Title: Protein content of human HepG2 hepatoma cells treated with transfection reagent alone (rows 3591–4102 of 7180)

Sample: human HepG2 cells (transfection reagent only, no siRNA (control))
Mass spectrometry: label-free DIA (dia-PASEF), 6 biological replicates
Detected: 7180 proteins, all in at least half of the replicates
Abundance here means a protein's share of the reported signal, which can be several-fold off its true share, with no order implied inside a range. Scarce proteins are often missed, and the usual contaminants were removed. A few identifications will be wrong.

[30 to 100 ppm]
symbol,accession
ABCB6,Q9NP58
ABHD4,Q8TB40
ABLIM1,O14639
ACP2,P11117
ACP6,Q9NPH0
ADAM17,P78536
AGPAT1,Q99943
AGXT,P21549
AKAP17A,Q02040
ALAS1,P13196
ANKFY1,Q9P2R3
ANKHD1,Q8IWZ3
ANKLE2,Q86XL3
ANKRD40,Q6AI12
AP1G2,O75843
ARHGAP12,Q8IWW6
ARHGEF10L,Q9HCE6
ARHGEF16,Q5VV41
ARL6IP6,Q8N6S5
ARLN,Q8WVX3
ARRB2,P32121
ARSA,P15289
ATP2C1,P98194
ATP6AP2,O75787
ATPAF1,Q5TC12
AXIN1,O15169
B3GAT3,O94766
BBX,Q8WY36
BID,P55957
BOD1L1,Q8NFC6
C19orf25,Q9UFG5
C4B,P0C0L5
CA5A,P35218
CAAP1,Q9H8G2
CAMSAP3,Q9P1Y5
CANT1,Q8WVQ1
CASP6,P55212
CAVIN2,O95810
CCDC186,Q7Z3E2
CCDC22,O60826
CCDC25,Q86WR0
CCDC93,Q567U6
CCNA2,P20248
CCNB1,P14635
CCZ1B,P86790
CD58,P19256
CD74,P04233
CDK4,P11802
CENPC,Q03188
CHMP7,Q8WUX9
CHRAC1,Q9NRG0
CLGN,O14967
CLIP1,P30622
CLPTM1L,Q96KA5
CMSS1,Q9BQ75
CNNM3,Q8NE01
CNOT11,Q9UKZ1
COA6,Q5JTJ3
COG2,Q14746
COG3,Q96JB2
COG7,P83436
COQ5,Q5HYK3
CORO1A,P31146
CPQ,Q9Y646
CSTF2T,Q9H0L4
CTDP1,Q9Y5B0
CUL7,Q14999
CUSTOS,Q96C57
CWF19L1,Q69YN2
DBR1,Q9UK59
DCAF1,Q9Y4B6
DCTD,P32321
DDAH2,O95865
DDX31,Q9H8H2
DIABLO,Q9NR28
DICER1,Q9UPY3
DIS3L2,Q8IYB7
DMAC2,Q9NW81
DNAAF10,Q96MX6
DPCD,Q9BVM2
DPP9,Q86TI2
DUS3L,Q96G46
DYNLL1,P63167
ECE1,P42892
ECSIT,Q9BQ95
EED,O75530
EEF1AKMT2,Q5JPI9
EHMT1,Q9H9B1
EIF2D,P41214
EIF4E2,O60573
ENY2,Q9NPA8
EP300,Q09472
EP400,Q96L91
EPB41L5,Q9HCM4
F10,P00742
FAF1,Q9UNN5
FER,P16591
FGFR3,P22607
FIS1,Q9Y3D6
FSAF1,Q8NDD1
GATD1,Q8NB37
GINS3,Q9BRX5
GLA,P06280
GLRX,P35754
GLRX5,Q86SX6
GMFB,P60983
GMNN,O75496
GNE,Q9Y223
GNPNAT1,Q96EK6
GOLGA1,Q92805
GPATCH8,Q9UKJ3
GSDME,O60443
GSK3A,P49840
GTF2A1,P52655
GTF2H4,Q92759
GTPBP3,Q969Y2
GTPBP6,O43824
GTPBP8,Q8N3Z3
GUF1,Q8N442
HABP4,Q5JVS0
HEPACAM,Q14CZ8
HIKESHI,Q53FT3
HIP1R,O75146
HNF1A,P20823
IFITM3,Q01628
IGSF8,Q969P0
IMPDH1,P20839
INTS14,Q96SY0
ISCA1,Q9BUE6
ISG15,P05161
ISG20L2,Q9H9L3
JADE3,Q92613
JAG1,P78504
JAK1,P23458
JUN,P05412
KAT7,O95251
KCMF1,Q9P0J7
KDM2A,Q9Y2K7
KIAA1671,Q9BY89
KIF1B,O60333
KIF21A,Q7Z4S6
KIF22,Q14807
KLC2,Q9H0B6
KLHDC4,Q8TBB5
KLHL42,Q9P2K6
KRI1,Q8N9T8
LDHD,Q86WU2
LGALS8,O00214
LGALSL,Q3ZCW2
LIN7A,O14910
LRRC40,Q9H9A6
MAGED1,Q9Y5V3
MAP2K6,P52564
MARCHF5,Q9NX47
MCFD2,Q8NI22
MET,P08581
METTL17,Q9H7H0
MFN1,Q8IWA4
MICB,Q29980
MIEN1,Q9BRT3
MLF2,Q15773
MMAA,Q8IVH4
MPHOSPH8,Q99549
MRI1,Q9BV20
MRPL32,Q9BYC8
MRPL57,Q9BQC6
MTMR12,Q9C0I1
MTX3,Q5HYI7
MYO1E,Q12965
NAA30,Q147X3
NAV2,Q8IVL1
NBAS,A2RRP1
NDE1,Q9NXR1
NEDD4L,Q96PU5
NEMF,O60524
NFAT5,O94916
NFIC,P08651
NFYC,Q13952
NHLRC3,Q5JS37
NOL8,Q76FK4
NOL9,Q5SY16
NOPCHAP1,Q8N5I9
NRDE2,Q9H7Z3
NSMCE2,Q96MF7
NT5C3A,Q9H0P0
NTMT1,Q9BV86
NUSAP1,Q9BXS6
NXN,Q6DKJ4
OCRL,Q01968
ORM1,P02763
PACS1,Q6VY07
PATL1,Q86TB9
PAXBP1,Q9Y5B6
PAXX,Q9BUH6
PCBD2,Q9H0N5
PDCD4,Q53EL6
PDCL3,Q9H2J4
PDZK1,Q5T2W1
PELO,Q9BRX2
PEX13,Q92968
PIAS1,O75925
PISD,Q9UG56
PLA2G15,Q8NCC3
PLD1,Q13393
PLPP3,O14495
PLXNA1,Q9UIW2
PMS1,P54277
PNKP,Q96T60
POFUT2,Q9Y2G5
POGLUT1,Q8NBL1
POLR2I,P36954
POP4,O95707
PPP1R11,O60927
PPP2R1B,P30154
PPP4R1,Q8TF05
PPP6C,O00743
PPP6R2,O75170
PPP6R3,Q5H9R7
PRIM1,P49642
PRIM2,P49643
PRPF38B,Q5VTL8
PTOV1,Q86YD1
PTPRA,P18433
PTRHD1,Q6GMV3
PURB,Q96QR8
QTRT2,Q9H974
RAB11FIP4,Q86YS3
RAB24,Q969Q5
RAB43,Q86YS6
RAD18,Q9NS91
RAI14,Q9P0K7
RANBP10,Q6VN20
RAP1GDS1,P52306
RAPH1,Q70E73
RCOR3,Q9P2K3
REEP4,Q9H6H4
RGPD8,O14715
RHOT1,Q8IXI2
RNF126,Q9BV68
RNF31,Q96EP0
RP2,O75695
RRAGC,Q9HB90
RREB1,Q92766
SAA4,P35542
SCAMP1,O15126
SCML2,Q9UQR0
SETD3,Q86TU7
SFXN2,Q96NB2
SFXN4,Q6P4A7
SLBP,Q14493
SLC25A19,Q9HC21
SLC35E1,Q96K37
SLC38A1,Q9H2H9
SLC38A10,Q9HBR0
SLC39A4,Q6P5W5
SLC6A11,P48066
SLC7A2,P52569
SMAD4,Q13485
SMAP2,Q8WU79
SMARCAD1,Q9H4L7
SMG1,Q96Q15
SMIM1,B2RUZ4
SNAPC1,Q16533
SOWAHC,Q53LP3
SOX9,P48436
SP3,Q02447
SPG21,Q9NZD8
SRA1,Q9HD15
STAG1,Q8WVM7
STAM2,O75886
STAU2,Q9NUL3
STEAP2,Q8NFT2
STRIP1,Q5VSL9
STX3,Q13277
STX8,Q9UNK0
SULT1C2,O00338
SURF1,Q15526
SYNRG,Q9UMZ2
TACC1,O75410
TAF4,O00268
TAF7,Q15545
TAF9,Q16594
TAP1,Q03518
TASOR,Q9UK61
TATDN1,Q6P1N9
TBC1D10B,Q4KMP7
TBC1D20,Q96BZ9
TBC1D5,Q92609
TBC1D8B,Q0IIM8
TBCC,Q15814
TBPL1,P62380
TCF25,Q9BQ70
THUMPD3,Q9BV44
TIMM8A,O60220
TIPRL,O75663
TLN2,Q9Y4G6
TMEM131,Q92545
TMEM135,Q86UB9
TMEM209,Q96SK2
TMEM41B,Q5BJD5
TMEM87A,Q8NBN3
TNPO2,O14787
TOR1B,O14657
TPMT,P51580
TRIM33,Q9UPN9
TRIOBP,Q9H2D6
TRIP11,Q15643
TRIP4,Q15650
TRMT61A,Q96FX7
TSKU,Q8WUA8
TSPAN9,O75954
TUT4,Q5TAX3
TXLNG,Q9NUQ3
TXNDC9,O14530
UBE2A,P49459
UBE3A,Q05086
UBQLN2,Q9UHD9
UBR7,Q8N806
UQCC1,Q9NVA1
UQCC2,Q9BRT2
URI1,O94763
USP13,Q92995
USP9X,Q93008
VPS26B,Q4G0F5
VPS72,Q15906
WAPL,Q7Z5K2
WARS2,Q9UGM6
WASF1,Q92558
WASF2,Q9Y6W5
WASHC5,Q12768
WASL,O00401
XPO4,Q9C0E2
YEATS4,O95619
YKT6,O15498
ZCCHC9,Q8N567
ZFP91,Q96JP5
ZGPAT,Q8N5A5
ZHX2,Q9Y6X8
ZNF217,O75362
ZNF622,Q969S3
ZNF629,Q9UEG4
ZNF687,Q8N1G0

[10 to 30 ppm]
gene,accession
AAK1,Q2M2I8
AAMDC,Q9H7C9
ABCB8,Q9NUT2
ABCF3,Q9NUQ8
ACAD8,Q9UKU7
AGL,P35573
AGPAT3,Q9NRZ7
AKT1S1,Q96B36
ANLN,Q9NQW6
APTX,Q7Z2E3
ARHGEF40,Q8TER5
ARID3B,Q8IVW6
ARMC6,Q6NXE6
ARMT1,Q9H993
ASCC2,Q9H1I8
ATF2,P15336
ATG3,Q9NT62
ATP7B,P35670
BAIAP2L1,Q9UHR4
BCAP29,Q9UHQ4
BICD2,Q8TD16
C1orf122,Q6ZSJ8
CAPN7,Q9Y6W3
CCDC12,Q8WUD4
CDC16,Q13042
CDK5,Q00535
CDR2,Q01850
CEBPB,P17676
CENPB,P07199
CHCHD1,Q96BP2
CLP1,Q92989
COPRS,Q9NQ92
COX17,Q14061
CRLF1,O75462
CTDSP1,Q9GZU7
CTSL,P07711
CXXC1,Q9P0U4
DCAF7,P61962
DCK,P27707
DDA1,Q9BW61
DENND10,Q8TCE6
DHX29,Q7Z478
DPY30,Q9C005
EXOC3,O60645
FAM114A2,Q9NRY5
FAM210A,Q96ND0
FMC1,Q96HJ9
FTSJ1,Q9UET6
GABARAP,O95166
GGA2,Q9UJY4
GJB1,P08034
GOLGA3,Q08378
GPAT4,Q86UL3
GRIPAP1,Q4V328
GSDMD,P57764
GTF2E2,P29084
GTF2H2,Q13888
H6PD,O95479
HLTF,Q14527
HMBS,P08397
IDH3G,P51553
IGF1R,P08069
ING5,Q8WYH8
IRF3,Q14653
ITM2C,Q9NQX7
ITPK1,Q13572
KDM3B,Q7LBC6
KIF20A,O95235
KNTC1,P50748
LENG1,Q96BZ8
LYN,P07948
MACROD1,Q9BQ69
MALT1,Q9UDY8
MANEA,Q5SRI9
MARK2,Q7KZI7
MECR,Q9BV79
MFF,Q9GZY8
MIER1,Q8N108
MLLT1,Q03111
MPHOSPH6,Q99547
MPI,P34949
MRTFB,Q9ULH7
MTERF4,Q7Z6M4
MZT2B,Q6NZ67
NEK9,Q8TD19
NFXL1,Q6ZNB6
NHERF2,Q15599
NIPBL,Q6KC79
NIT1,Q86X76
NOTUM,Q6P988
NRF1,Q16656
ORM2,P19652
OSBPL9,Q96SU4
PARVA,Q9NVD7
PCF11,O94913
PHACTR4,Q8IZ21
PHC3,Q8NDX5
PHF8,Q9UPP1
PIK3C3,Q8NEB9
PIP5K1A,Q99755
PITPNA,Q00169
PLLP,Q9Y342
PNKD,Q8N490
POLB,P06746
POLR3C,Q9BUI4
PPFIA1,Q13136
PPL,O60437
PPM1A,P35813
PPOX,P50336
PPP1R14B,Q96C90
PRCC,Q92733
PREPL,Q4J6C6
PRR14,Q9BWN1
PTPN12,Q05209
RABGAP1,Q9Y3P9
RALGAPB,Q86X10
RBM6,P78332
RBP1,P09455
RELL1,Q8IUW5
RMND1,Q9NWS8
RNF213,Q63HN8
RNF214,Q8ND24
RPRD2,Q5VT52
RPUSD3,Q6P087
RSBN1L,Q6PCB5
RSF1,Q96T23
RSPRY1,Q96DX4
RTCA,O00442
SELENOF,O60613
SEMA6B,Q9H3T3
SERPINF1,P36955
SFXN5,Q8TD22
SIRT3,Q9NTG7
SKIC3,Q6PGP7
SLAIN2,Q9P270
SLC7A11,Q9UPY5
SMC5,Q8IY18
SMC6,Q96SB8
SNX4,O95219
SORBS2,O94875
SORBS3,O60504
SPG7,Q9UQ90
SRF,P11831
SSH3,Q8TE77
SUN1,O94901
SYF2,O95926
TAF6,P49848
TAOK1,Q7L7X3
TFAP4,Q01664
TMED3,Q9Y3Q3
TMEM126B,Q8IUX1
TMEM192,Q8IY95
TMEM237,Q96Q45
TOE1,Q96GM8
TOR1A,O14656
TRAPPC6B,Q86SZ2
TSPYL1,Q9H0U9
TTC28,Q96AY4
TXNL4A,P83876
UBE2H,P62256
UPF2,Q9HAU5
URB2,Q14146
VPS33A,Q96AX1
VPS45,Q9NRW7
WAC,Q9BTA9
WDR4,P57081
YIPF6,Q96EC8
YTHDC2,Q9H6S0
ZDHHC20,Q5W0Z9
ZFYVE16,Q7Z3T8